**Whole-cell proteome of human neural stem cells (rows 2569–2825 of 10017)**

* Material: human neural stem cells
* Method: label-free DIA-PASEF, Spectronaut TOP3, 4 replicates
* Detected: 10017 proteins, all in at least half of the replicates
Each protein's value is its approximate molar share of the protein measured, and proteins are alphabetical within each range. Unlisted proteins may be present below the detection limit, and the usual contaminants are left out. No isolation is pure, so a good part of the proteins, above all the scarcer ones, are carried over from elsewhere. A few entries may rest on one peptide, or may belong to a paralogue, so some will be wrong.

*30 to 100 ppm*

| symbol | annotated in |
| --- | --- |
| ABCA12 | cytoplasmic vesicle and secretory vesicle membrane |
| ACBD6 | cytoplasm and nucleus |
| ACP2 | lysosome |
| ADPRS | nucleus and cytoplasm |
| AGTPBP1 | cytoplasm and cytosol |
| ALDOC |  |
| AMPH | cytoplasmic vesicle and secretory vesicle |
| AMT | mitochondrion |
| ANKMY2 | cell projection and cilium |
| ANKRD17 | cytoplasm and nucleus |
| APOA5 | secreted and early endosome |
| APPL1 | early endosome membrane and nucleus |
| ARG2 | mitochondrion |
| ARHGEF17 |  |
| ARID4B | nucleus and cytoplasm |
| ARMCX2 | mitochondrion |
| ATG5 | cytoplasm and preautophagosomal structure membrane |
| ATP6AP1 | endoplasmic reticulum and cytoplasmic vesicle |
| ATP6V1C1 | cytoplasmic vesicle and secretory vesicle |
| ATRAID | nucleus and cell membrane |
| B3GAT3 | Golgi |
| BCAT2 | mitochondrion |
| BCKDHA | mitochondrion |
| BNIP1 | endoplasmic reticulum and mitochondrion |
| BPNT1 |  |
| BRAP | cytoplasm |
| BRD7 | nucleus and chromosome |
| BRI3BP | mitochondrion |
| BRIP1 | nucleus and cytoplasm |
| BROX | nucleus |
| C11orf68 |  |
| C12orf57 | cytoplasm |
| C2CD5 | cytoplasmic vesicle membrane and cytoplasm |
| C9orf78 | nucleus and chromosome |
| CBX2 | nucleus and chromosome |
| CCDC88A | cell membrane and cytoplasm |
| CD82 | cell membrane and cytoplasmic vesicle |
| CDC34 | cytoplasm and nucleus |
| CDC37L1 | cytoplasm |
| CDH11 | cell membrane |
| CEPT1 | endoplasmic reticulum and nucleus |
| CETN2 | cytoplasm and cytoskeleton |
| CFAP20 | nucleus and cytoplasm |
| CHEK1 | nucleus and chromosome |
| CHEK2 | nucleus and pml body |
| CHP1 | nucleus and cytoplasm |
| CLIP2 | cytoplasm and cytoskeleton |
| CLPB | mitochondrion |
| CNOT11 | cytoplasm and nucleus |
| COMT | cytoplasm and cell membrane |
| COQ9 | mitochondrion |
| COX20 | mitochondrion |
| CRYZL1 | early endosome |
| CSNK1A1 | cytoplasm and cytoskeleton |
| CSNK1E | cytoplasm and nucleus |
| CTTNBP2NL | cell projection and lamellipodium |
| CUX2 | nucleus |
| DACH1 | nucleus |
| DDX19A | cytoplasm and nucleus |
| DDX41 | nucleus and cytoplasm |
| DDX52 | nucleus and nucleolus |
| DHX16 | nucleus and nucleoplasm |
| DHX37 | nucleus and nucleolus |
| DHX57 |  |
| DICER1 | cytoplasm and perinuclear region |
| DNM3 | cytoplasm and cytoskeleton |
| DNPH1 | cytoplasm and nucleus |
| DOCK1 | cytoplasm and membrane |
| DPAGT1 | endoplasmic reticulum |
| DPY19L1 | endoplasmic reticulum |
| DYNLT1 | Golgi and cytoplasm |
| EEA1 | cytoplasm and early endosome membrane |
| EFHD2 | membrane raft |
| EIF2AK2 | cytoplasm and nucleus |
| EIF2B1 | cytoplasm and cytosol |
| ELL | nucleus and cajal body |
| ELP3 | cytoplasm and nucleus |
| EPN1 | cytoplasm and cell membrane |
| EPS15 | cytoplasm and cell membrane |
| EXOC7 | cytoplasm and cytosol |
| FAF2 | cytoplasm and lipid droplet |
| FAM3C | secreted and cytoplasmic vesicle |
| FKBP1A | cytoplasm and cytosol |
| FTO | nucleus and cytoplasm |
| FXR2 | cytoplasm and cytoplasmic ribonucleoprotein granule |
| FYCO1 | cytoplasmic vesicle and autophagosome |
| FZD2 | membrane and cell membrane |
| GATM | mitochondrion and cytoplasm |
| GBF1 | Golgi and endoplasmic reticulum |
| GCLC |  |
| GHITM | mitochondrion |
| GINS1 | nucleus and chromosome |
| GOLIM4 | Golgi and endosome membrane |
| GOLT1B | Golgi |
| HAUS6 | cytoplasm and cytoskeleton |
| HBS1L | cytoplasm |
| HEATR1 | nucleus and nucleolus |
| HEATR3 |  |
| HEBP2 | cytoplasm and mitochondrion |
| HECTD1 |  |
| HINT1 | cytoplasm and nucleus |
| HMBS | cytoplasm and cytosol |
| HMOX2 | microsome membrane and endoplasmic reticulum |
| HS2ST1 | Golgi |
| HSD17B8 | mitochondrion |
| IFITM3 | cell membrane and late endosome membrane |
| IPO8 | cytoplasm and nucleus |
| ITGA6 | cell membrane |
| KIAA1143 |  |
| KIDINS220 | membrane and late endosome |
| KIF20A | Golgi and cytoplasm |
| LAMB2 | secreted and extracellular space |
| LANCL2 | nucleus and cytoplasm |
| LAS1L | nucleus and nucleolus |
| LCMT1 |  |
| LEMD2 | nucleus and cytoplasm |
| LIMA1 | cytoplasm and cell junction |
| LMF2 | endoplasmic reticulum |
| LPP | nucleus and cytoplasm |
| LRWD1 | nucleus and chromosome |
| LUZP1 | cytoplasm and cytoskeleton |
| LYRM7 | mitochondrion |
| MAF | nucleus |
| MAP1A | cytoplasm and cytoskeleton |
| MAP2K1 | cytoplasm and cytoskeleton |
| MAP2K2 | cytoplasm and membrane |
| MAP2K7 | nucleus and cytoplasm |
| MAPRE2 | cytoplasm and cytoskeleton |
| MED16 | nucleus |
| MED23 | nucleus |
| METAP1 | cytoplasm |
| MFF | mitochondrion and peroxisome |
| MGME1 | mitochondrion |
| MICAL1 | cytoplasm and cytoskeleton |
| MORF4L1 | nucleus |
| MRM3 | mitochondrion |
| MRPL43 | mitochondrion |
| MRPL50 | mitochondrion |
| MRPS18C | mitochondrion |
| MSH3 |  |
| MT-CO1 | mitochondrion |
| MTA3 | nucleus and cytoplasm |
| NDUFB5 | mitochondrion |
| NDUFC2 | mitochondrion |
| NDUFS4 | mitochondrion |
| NEDD8 | nucleus |
| NELFCD | nucleus |
| NIF3L1 | cytoplasm and nucleus |
| NME6 |  |
| NME7 | cytoplasm and cytoskeleton |
| NOL4L |  |
| NQO2 | cytoplasm |
| NRCAM | cell membrane and cell projection |
| NUP43 | chromosome and centromere |
| ORC3 | nucleus and chromosome |
| PAK4 | cytoplasm |
| PCDHA4 | cell membrane |
| PDLIM5 | postsynaptic density and presynapse |
| PDPR | mitochondrion |
| PIP4K2B | endoplasmic reticulum and cell membrane |
| PIR | nucleus and cytoplasm |
| PITHD1 | cytoplasm |
| PLCB3 | cytoplasm and membrane |
| PNN | nucleus and cell junction |
| PNO1 | nucleus and nucleolus |
| POGLUT2 | endoplasmic reticulum |
| POGZ | nucleus and chromosome |
| POLR2E | nucleus and nucleolus |
| POP4 | nucleus and nucleolus |
| PPIP5K2 | cytoplasm and cytosol |
| PPP1R10 | nucleus and chromosome |
| PPP1R21 | early endosome |
| PPP3CA | cytoplasm and cell membrane |
| PPP4R1 |  |
| PRKAR2B | cytoplasm and cell membrane |
| PRPF38A | nucleus |
| PSIP1 | nucleus |
| PTGR1 | cytoplasm |
| PTPN11 | cytoplasm and nucleus |
| PTPN23 | nucleus and cytoplasm |
| PTPRA | cell membrane and cell junction |
| PURB | nucleus |
| PUS1 | mitochondrion and nucleus |
| RAB13 | cell membrane and cytoplasmic vesicle membrane |
| RAB3D | cell membrane |
| RAB4A | membrane and cytoplasm |
| RAB8A | cell membrane and Golgi |
| RASA1 | cytoplasm |
| RBBP5 | nucleus |
| RBM22 | nucleus and cytoplasm |
| RCL1 | nucleus and nucleolus |
| RCOR2 | nucleus |
| RHOT2 | mitochondrion |
| RPIA |  |
| RPS26 | cytoplasm and cytosol |
| RUFY3 | cytoplasm and endomembrane system |
| SCYL2 | cytoplasmic vesicle and clathrin-coated vesicle |
| SEC16A | endoplasmic reticulum and Golgi |
| SEC62 | endoplasmic reticulum |
| SEPTIN6 | cytoplasm and cytoskeleton |
| SEPTIN8 | cytoplasm and cytoskeleton |
| SH3BGRL | cytoplasm and cytosol |
| SH3GL1 | cytoplasm and early endosome membrane |
| SHPRH |  |
| SIRT5 | mitochondrion and cytoplasm |
| SKIC2 | nucleus and cytoplasm |
| SKIC3 | cytoplasm and nucleus |
| SKP2 | cytoplasm and nucleus |
| SLAIN2 | cytoplasm and cytoskeleton |
| SLC15A4 | lysosome and endosome membrane |
| SLC2A3 | cell membrane and perikaryon |
| SLC35B2 | Golgi |
| SLC37A4 | endoplasmic reticulum |
| SLC4A1AP | nucleus and cytoplasm |
| SMIM20 | mitochondrion and secreted |
| SNX27 | early endosome membrane and cytoplasm |
| SORBS2 | cytoplasm and perinuclear region |
| SP140 | nucleus and pml body |
| SPAG9 | cytoplasm and perinuclear region |
| SPNS1 | lysosome and mitochondrion |
| STRN | cytoplasm and membrane |
| STX5 | endoplasmic reticulum and Golgi |
| SUCO | rough endoplasmic reticulum membrane |
| SUFU | cytoplasm and nucleus |
| SUGP1 | nucleus |
| SUPV3L1 | nucleus and mitochondrion |
| SVIL | cell membrane and cytoplasm |
| SYAP1 | cytoplasm and perinuclear region |
| TARBP2 | cytoplasm and perinuclear region |
| TATDN1 | nucleus |
| TCAF1 | cell membrane |
| THOC1 | nucleus and nucleoplasm |
| THOP1 | cytoplasm |
| TIGAR | cytoplasm and nucleus |
| TMEM123 | membrane |
| TMEM214 | endoplasmic reticulum |
| TPBG | cell membrane |
| TRAPPC3 | Golgi and endoplasmic reticulum |
| TRIM2 | cytoplasm |
| TRIQK | endoplasmic reticulum |
| TUBGCP2 | cytoplasm and cytoskeleton |
| UBE2G1 |  |
| UBL4A | cytoplasm and cytosol |
| UBR1 | cytoplasm and cytosol |
| USP24 |  |
| USP28 | nucleus and nucleoplasm |
| VANGL2 | cell membrane |
| VKORC1 | endoplasmic reticulum |
| VPS28 | cell membrane and late endosome membrane |
| WASF2 | cytoplasm and cytoskeleton |
| WDR6 | cytoplasm |
| XPNPEP3 | mitochondrion and cytoplasm |
| YTHDF3 | cytoplasm and cytosol |
| ZC3H11A | nucleus |
| ZC3H14 | nucleus and cytoplasm |
| ZMYM3 | nucleus |
| ZNF768 | nucleus and chromosome |